**BAP29/BAP31 transmembrane domain-containing protein (Tc00.1047053508065.40) in Trypanosoma cruzi**

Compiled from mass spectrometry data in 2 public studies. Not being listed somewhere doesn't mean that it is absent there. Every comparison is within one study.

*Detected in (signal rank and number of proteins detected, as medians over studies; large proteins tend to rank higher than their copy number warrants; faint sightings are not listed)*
  amastigotes — #920 of 4700 (1 study)
  epimastigotes — #1400 of 7500 (1 study)
  trypomastigotes — #1100 of 3400 (1 study)

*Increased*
  cell-derived trypomastigotes vs epimastigotes, in Trypanosoma cruzi Sylvio X10 cell culture-derived trypomastigotes from infected H9-C2 cardiomyocyte cultures vs Trypanosoma cruzi Sylvio X10 epimastigotes from axenic culture: 2.2× (n=4)